# Gln-Met

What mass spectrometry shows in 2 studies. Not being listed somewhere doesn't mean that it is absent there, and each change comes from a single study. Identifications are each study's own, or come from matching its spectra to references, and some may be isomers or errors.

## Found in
* jejunum lumen (Homo sapiens): 1 study
* intestinal lumen (Homo sapiens): 1 study
* stool (Homo sapiens): 1 study